Proteome of uninfected ACE2-expressing human A549 lung cells (rows 1–247 of 7422)

A549 is a human lung adenocarcinoma cell line that is normally hard to infect with SARS-CoV-2 because it makes little of the viral receptor ACE2. Here the cells were engineered to express human ACE2 and then mock-infected, giving the uninfected baseline of whole-cell protein in this model.

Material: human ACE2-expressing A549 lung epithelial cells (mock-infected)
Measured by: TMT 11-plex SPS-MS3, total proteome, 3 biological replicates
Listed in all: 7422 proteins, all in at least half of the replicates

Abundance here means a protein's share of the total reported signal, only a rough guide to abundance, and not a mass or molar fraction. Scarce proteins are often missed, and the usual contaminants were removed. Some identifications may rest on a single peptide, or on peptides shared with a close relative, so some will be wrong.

1. Plectin (PLEC) | 5800 ppm
2. Neuroblast differentiation-associated protein AHNAK (AHNAK) | 4400 ppm
3. Keratin, type II cytoskeletal 8 (KRT8) | 4200 ppm
4. Aldehyde dehydrogenase 1A1 (ALDH1A1) | 4100 ppm
5. Filamin-A (FLNA) | 3900 ppm
6. Keratin, type I cytoskeletal 18 (KRT18) | 3500 ppm
7. Filamin-B (FLNB) | 3200 ppm
8. Myosin-9 (MYH9) | 2800 ppm
9. Glyceraldehyde-3-phosphate dehydrogenase (GAPDH) | 2800 ppm
10. Heat shock cognate 71 kDa protein (HSPA8) | 2600 ppm
11. Annexin A2 (ANXA2) | 2600 ppm
12. Heat shock protein HSP 90-alpha (HSP90AA1) | 2500 ppm
13. Alpha-actinin-4 (ACTN4) | 2500 ppm
14. Spectrin beta chain, non-erythrocytic 1 (SPTBN1) | 2400 ppm
15. Actin, aortic smooth muscle (ACTA2) | 2400 ppm
16. Cytoplasmic dynein 1 heavy chain 1 (DYNC1H1) | 2300 ppm
17. Spectrin alpha chain, non-erythrocytic 1 (SPTAN1) | 2100 ppm
18. Vimentin (VIM) | 2100 ppm
19. Histone H2B type 2-F (H2BC18) | 2000 ppm
20. Aldo-keto reductase family 1 member B10 (AKR1B10) | 2000 ppm
21. DNA-dependent protein kinase catalytic subunit (PRKDC) | 2000 ppm
22. Tubulin beta-3 chain (TUBB3) | 2000 ppm
23. Pyruvate kinase PKM (PKM) | 1900 ppm
24. Alpha-enolase (ENO1) | 1900 ppm
25. Protein AHNAK2 (AHNAK2) | 1900 ppm
26. Alpha-actinin-1 (ACTN1) | 1700 ppm
27. Transketolase (TKT) | 1700 ppm
28. Fatty acid synthase (FASN) | 1700 ppm
29. Aldo-keto reductase family 1 member C2 (AKR1C2) | 1600 ppm
30. Ras GTPase-activating-like protein IQGAP1 (IQGAP1) | 1600 ppm
31. Vinculin (VCL) | 1600 ppm
32. Phosphoglycerate kinase 1 (PGK1) | 1600 ppm
33. Keratin, type II cytoskeletal 7 (KRT7) | 1600 ppm
34. Glucose-6-phosphate 1-dehydrogenase (G6PD) | 1600 ppm
35. Tubulin alpha-1A chain (TUBA1A) | 1600 ppm
36. Polyubiquitin-C (UBC) | 1600 ppm
37. Prelamin-A/C (LMNA) | 1600 ppm
38. Talin-1 (TLN1) | 1500 ppm
39. Clathrin heavy chain 1 (CLTC) | 1500 ppm
40. Endoplasmin (HSP90B1) | 1500 ppm
41. Nucleolin (NCL) | 1500 ppm
42. Glucose-6-phosphate isomerase (GPI) | 1500 ppm
43. Heterogeneous nuclear ribonucleoprotein U (HNRNPU) | 1400 ppm
44. L-lactate dehydrogenase A chain (LDHA) | 1400 ppm
45. Microtubule-associated protein 1B (MAP1B) | 1400 ppm
46. Endoplasmic reticulum chaperone BiP (HSPA5) | 1400 ppm
47. Elongation factor 2 (EEF2) | 1300 ppm
48. Protein disulfide-isomerase (P4HB) | 1300 ppm
49. Transaldolase (TALDO1) | 1300 ppm
50. Peroxiredoxin-1 (PRDX1) | 1300 ppm
51. Eukaryotic translation initiation factor 3 subunit A (EIF3A) | 1300 ppm
52. ATP-citrate synthase (ACLY) | 1300 ppm
53. Aldo-keto reductase family 1 member B1 (AKR1B1) | 1300 ppm
54. Transitional endoplasmic reticulum ATPase (VCP) | 1300 ppm
55. Myosin-10 (MYH10) | 1200 ppm
56. NAD(P)H dehydrogenase [quinone] 1 (NQO1) | 1200 ppm
57. Fructose-bisphosphate aldolase A (ALDOA) | 1200 ppm
58. Ezrin (EZR) | 1200 ppm
59. Stress-70 protein, mitochondrial (HSPA9) | 1200 ppm
60. Aldehyde dehydrogenase, dimeric NADP-preferring (ALDH3A1) | 1200 ppm
61. Large ribosomal subunit protein uL4 (RPL4) | 1200 ppm
62. Stress-induced-phosphoprotein 1 (STIP1) | 1200 ppm
63. Myoferlin (MYOF) | 1200 ppm
64. Heat shock protein HSP 90-beta (HSP90AB1) | 1100 ppm
65. E3 ubiquitin-protein ligase RNF213 (RNF213) | 1100 ppm
66. Ribosome-binding protein 1 (RRBP1) | 1100 ppm
67. Microtubule-associated protein 4 (MAP4) | 1100 ppm
68. 60 kDa heat shock protein, mitochondrial (HSPD1) | 1100 ppm
69. Protein disulfide-isomerase A4 (PDIA4) | 1100 ppm
70. 6-phosphogluconate dehydrogenase, decarboxylating (PGD) | 1100 ppm
71. Elongation factor 1-alpha 1 (EEF1A1) | 1100 ppm
72. Annexin A1 (ANXA1) | 1100 ppm
73. Cofilin-2 (CFL2) | 1100 ppm
74. Tubulin beta-4B chain (TUBB4B) | 1100 ppm
75. Kinectin (KTN1) | 1100 ppm
76. Bifunctional glutamate/proline--tRNA ligase (EPRS1) | 1000 ppm
77. Heterogeneous nuclear ribonucleoprotein M (HNRNPM) | 1000 ppm
78. UDP-glucose 6-dehydrogenase (UGDH) | 1000 ppm
79. Alanine--tRNA ligase, cytoplasmic (AARS1) | 1000 ppm
80. Nucleoprotein TPR (TPR) | 1000 ppm
81. Heat shock 70 kDa protein 1A (HSPA1A) | 990 ppm
82. Heterogeneous nuclear ribonucleoprotein K (HNRNPK) | 990 ppm
83. Glycogen phosphorylase, brain form (PYGB) | 990 ppm
84. ATP-dependent RNA helicase A (DHX9) | 980 ppm
85. Stalled ribosome sensor GCN1 (GCN1) | 980 ppm
86. Leucine-rich PPR motif-containing protein, mitochondrial (LRPPRC) | 970 ppm
87. L-lactate dehydrogenase B chain (LDHB) | 970 ppm
88. Profilin-1 (PFN1) | 970 ppm
89. Src substrate cortactin (CTTN) | 960 ppm
90. Puromycin-sensitive aminopeptidase (NPEPPS) | 960 ppm
91. Protein disulfide-isomerase A3 (PDIA3) | 950 ppm
92. Annexin A5 (ANXA5) | 950 ppm
93. Small ribosomal subunit protein eS1 (RPS3A) | 930 ppm
94. Vigilin (HDLBP) | 910 ppm
95. Pre-mRNA-processing-splicing factor 8 (PRPF8) | 910 ppm
96. Histone H3.1 (H3C1) | 910 ppm
97. Large ribosomal subunit protein uL16 (RPL10) | 900 ppm
98. 14-3-3 protein epsilon (YWHAE) | 900 ppm
99. Annexin A4 (ANXA4) | 890 ppm
100. Heterogeneous nuclear ribonucleoprotein U-like protein 2 (HNRNPUL2) | 880 ppm
101. Heat shock protein beta-1 (HSPB1) | 880 ppm
102. C-1-tetrahydrofolate synthase, cytoplasmic (MTHFD1) | 870 ppm
103. Nucleophosmin (NPM1) | 870 ppm
104. LIM and SH3 domain protein 1 (LASP1) | 860 ppm
105. Heterogeneous nuclear ribonucleoprotein L (HNRNPL) | 860 ppm
106. Triosephosphate isomerase (TPI1) | 860 ppm
107. ATP synthase F(1) complex subunit alpha, mitochondrial (ATP5F1A) | 860 ppm
108. Anterior gradient protein 2 homolog (AGR2) | 860 ppm
109. Small ribosomal subunit protein eS4, X isoform (RPS4X) | 850 ppm
110. RNA-binding motif protein, X chromosome (RBMX) | 850 ppm
111. Septin-9 (SEPTIN9) | 850 ppm
112. Programmed cell death 6-interacting protein (PDCD6IP) | 840 ppm
113. T-complex protein 1 subunit epsilon (CCT5) | 830 ppm
114. Malate dehydrogenase, mitochondrial (MDH2) | 830 ppm
115. Proliferation marker protein Ki-67 (MKI67) | 830 ppm
116. Peptidyl-prolyl cis-trans isomerase A (PPIA) | 820 ppm
117. Actin, cytoplasmic 2 (ACTG1) | 820 ppm
118. Staphylococcal nuclease domain-containing protein 1 (SND1) | 820 ppm
119. DNA topoisomerase 2-beta (TOP2B) | 820 ppm
120. Large ribosomal subunit protein uL13 (RPL13A) | 820 ppm
121. Tropomyosin alpha-3 chain (TPM3) | 810 ppm
122. Heat shock 70 kDa protein 4 (HSPA4) | 810 ppm
123. Neutral alpha-glucosidase AB (GANAB) | 810 ppm
124. Nucleoside diphosphate kinase B (NME2) | 810 ppm
125. Plastin-3 (PLS3) | 810 ppm
126. Filamin-C (FLNC) | 810 ppm
127. Trifunctional enzyme subunit alpha, mitochondrial (HADHA) | 800 ppm
128. Isocitrate dehydrogenase [NADP] cytoplasmic (IDH1) | 800 ppm
129. T-complex protein 1 subunit theta (CCT8) | 800 ppm
130. Desmoplakin (DSP) | 790 ppm
131. Moesin (MSN) | 780 ppm
132. Nuclear mitotic apparatus protein 1 (NUMA1) | 780 ppm
133. Calreticulin (CALR) | 780 ppm
134. Major vault protein (MVP) | 780 ppm
135. Calnexin (CANX) | 770 ppm
136. Large ribosomal subunit protein uL3 (RPL3) | 770 ppm
137. Proliferation-associated protein 2G4 (PA2G4) | 770 ppm
138. Keratin, type I cytoskeletal 19 (KRT19) | 760 ppm
139. ADP/ATP translocase 1 (SLC25A4) | 750 ppm
140. Heterogeneous nuclear ribonucleoproteins C1/C2 (HNRNPC) | 750 ppm
141. Calpastatin (CAST) | 750 ppm
142. WD repeat-containing protein 1 (WDR1) | 740 ppm
143. Histone H4 (H4C1) | 740 ppm
144. Unconventional myosin-Ic (MYO1C) | 740 ppm
145. Epoxide hydrolase 1 (EPHX1) | 740 ppm
146. Isoleucine--tRNA ligase, cytoplasmic (IARS1) | 740 ppm
147. Coatomer subunit alpha (COPA) | 740 ppm
148. Malate dehydrogenase, cytoplasmic (MDH1) | 730 ppm
149. Arginine--tRNA ligase, cytoplasmic (RARS1) | 730 ppm
150. Histone H1.5 (H1-5) | 730 ppm
151. Small ribosomal subunit protein uS3 (RPS3) | 730 ppm
152. Large ribosomal subunit protein eL8 (RPL7A) | 730 ppm
153. Sodium/potassium-transporting ATPase subunit alpha-1 (ATP1A1) | 720 ppm
154. Eukaryotic translation initiation factor 4 gamma 1 (EIF4G1) | 720 ppm
155. E3 SUMO-protein ligase RanBP2 (RANBP2) | 720 ppm
156. U5 small nuclear ribonucleoprotein 200 kDa helicase (SNRNP200) | 710 ppm
157. Elongation factor 1-alpha 2 (EEF1A2) | 710 ppm
158. Peptidyl-prolyl cis-trans isomerase B (PPIB) | 710 ppm
159. E3 ubiquitin-protein ligase HUWE1 (HUWE1) | 710 ppm
160. Treacle protein (TCOF1) | 710 ppm
161. Elongation factor Tu, mitochondrial (TUFM) | 710 ppm
162. X-ray repair cross-complementing protein 5 (XRCC5) | 710 ppm
163. Lamin-B2 (LMNB2) | 700 ppm
164. Dihydropyrimidinase-related protein 2 (DPYSL2) | 700 ppm
165. Matrin-3 (MATR3) | 700 ppm
166. T-complex protein 1 subunit beta (CCT2) | 700 ppm
167. Rho GDP-dissociation inhibitor 1 (ARHGDIA) | 700 ppm
168. Proliferating cell nuclear antigen (PCNA) | 700 ppm
169. Large ribosomal subunit protein eL13 (RPL13) | 700 ppm
170. Transgelin-2 (TAGLN2) | 690 ppm
171. Tropomyosin alpha-1 chain (TPM1) | 690 ppm
172. Protein-glutamine gamma-glutamyltransferase 2 (TGM2) | 690 ppm
173. B-cell receptor-associated protein 31 (BCAP31) | 690 ppm
174. Ubiquitin-like modifier-activating enzyme 1 (UBA1) | 680 ppm
175. Large ribosomal subunit protein eL6 (RPL6) | 680 ppm
176. Galectin-1 (LGALS1) | 680 ppm
177. 26S proteasome non-ATPase regulatory subunit 2 (PSMD2) | 680 ppm
178. Thymosin beta-4 (TMSB4X) | 670 ppm
179. High mobility group protein B1 (HMGB1) | 670 ppm
180. Sarcoplasmic/endoplasmic reticulum calcium ATPase 2 (ATP2A2) | 670 ppm
181. Heterogeneous nuclear ribonucleoproteins A2/B1 (HNRNPA2B1) | 660 ppm
182. Uveal autoantigen with coiled-coil domains and ankyrin repeats (UACA) | 660 ppm
183. SUMO-activating enzyme subunit 2 (UBA2) | 660 ppm
184. Non-POU domain-containing octamer-binding protein (NONO) | 660 ppm
185. Small ribosomal subunit protein eS10 (RPS10) | 660 ppm
186. Proteasome subunit alpha type-1 (PSMA1) | 660 ppm
187. Cullin-associated NEDD8-dissociated protein 1 (CAND1) | 650 ppm
188. Dihydropyrimidinase-related protein 3 (DPYSL3) | 650 ppm
189. Annexin A3 (ANXA3) | 650 ppm
190. Myb-binding protein 1A (MYBBP1A) | 650 ppm
191. Large ribosomal subunit protein uL10 (RPLP0) | 650 ppm
192. Small ribosomal subunit protein eS19 (RPS19) | 650 ppm
193. Large ribosomal subunit protein eL20 (RPL18A) | 650 ppm
194. Spliceosome RNA helicase DDX39B (DDX39B) | 640 ppm
195. AP-2 complex subunit beta (AP2B1) | 640 ppm
196. Heterogeneous nuclear ribonucleoprotein R (HNRNPR) | 640 ppm
197. Elongation factor 1-gamma (EEF1G) | 640 ppm
198. Cell cycle and apoptosis regulator protein 2 (CCAR2) | 640 ppm
199. T-complex protein 1 subunit gamma (CCT3) | 640 ppm
200. Exportin-2 (CSE1L) | 640 ppm
201. Histone H1.3 (H1-3) | 640 ppm
202. Cofilin-1 (CFL1) | 640 ppm
203. Heat shock protein 105 kDa (HSPH1) | 640 ppm
204. Lamin-B1 (LMNB1) | 630 ppm
205. Eukaryotic peptide chain release factor GTP-binding subunit ERF3A (GSPT1) | 630 ppm
206. Amino acid transporter heavy chain SLC3A2 (SLC3A2) | 630 ppm
207. Peptidyl-prolyl cis-trans isomerase FKBP4 (FKBP4) | 630 ppm
208. Eukaryotic translation initiation factor 3 subunit L (EIF3L) | 620 ppm
209. Splicing factor, proline- and glutamine-rich (SFPQ) | 620 ppm
210. Protein S100-A4 (S100A4) | 620 ppm
211. 26S proteasome non-ATPase regulatory subunit 1 (PSMD1) | 620 ppm
212. Thioredoxin reductase 1, cytoplasmic (TXNRD1) | 620 ppm
213. 10 kDa heat shock protein, mitochondrial (HSPE1) | 620 ppm
214. Heterogeneous nuclear ribonucleoprotein A3 (HNRNPA3) | 620 ppm
215. Catenin delta-1 (CTNND1) | 620 ppm
216. Superoxide dismutase [Cu-Zn] (SOD1) | 620 ppm
217. Calumenin (CALU) | 620 ppm
218. Ubiquitin carboxyl-terminal hydrolase isozyme L1 (UCHL1) | 620 ppm
219. Protein arginine N-methyltransferase 1 (PRMT1) | 620 ppm
220. CD44 antigen (CD44) | 610 ppm
221. Hypoxia up-regulated protein 1 (HYOU1) | 610 ppm
222. Leukotriene A-4 hydrolase (LTA4H) | 610 ppm
223. Dolichyl-diphosphooligosaccharide--protein glycosyltransferase subunit 1 (RPN1) | 610 ppm
224. X-ray repair cross-complementing protein 6 (XRCC6) | 610 ppm
225. Tight junction protein 1 (TJP1) | 610 ppm
226. Early endosome antigen 1 (EEA1) | 610 ppm
227. Small ribosomal subunit protein eS6 (RPS6) | 600 ppm
228. Band 4.1-like protein 1 (EPB41L1) | 600 ppm
229. Small ribosomal subunit protein uS4 (RPS9) | 600 ppm
230. Phosphoglycerate mutase 1 (PGAM1) | 600 ppm
231. Caveolae-associated protein 1 (CAVIN1) | 600 ppm
232. MICOS complex subunit MIC60 (IMMT) | 600 ppm
233. Serrate RNA effector molecule homolog (SRRT) | 600 ppm
234. Golgin subfamily B member 1 (GOLGB1) | 600 ppm
235. Myosin regulatory light chain 12B (MYL12B) | 600 ppm
236. SERPINE1 mRNA-binding protein 1 (SERBP1) | 600 ppm
237. Heterogeneous nuclear ribonucleoprotein H2 (HNRNPH2) | 600 ppm
238. Rab GDP dissociation inhibitor beta (GDI2) | 600 ppm
239. DNA topoisomerase 2-alpha (TOP2A) | 590 ppm
240. STE20-like serine/threonine-protein kinase (SLK) | 590 ppm
241. Integrin beta-1 (ITGB1) | 590 ppm
242. Nucleolar RNA helicase 2 (DDX21) | 590 ppm
243. Glycine--tRNA ligase (GARS1) | 590 ppm
244. Cytoskeleton-associated protein 4 (CKAP4) | 590 ppm
245. Phosphoserine aminotransferase (PSAT1) | 590 ppm
246. Large ribosomal subunit protein eL29 (RPL29) | 590 ppm
247. Catenin alpha-1 (CTNNA1) | 590 ppm

Besides cytoskeletal, chaperone and glycolytic proteins, the detoxifying enzymes ALDH1A1, AKR1B10 and AKR1C2 rank very high, as expected for A549, a line with constitutively active NRF2 signalling. The epithelial keratins 8, 18 and 7 are also among the most abundant proteins.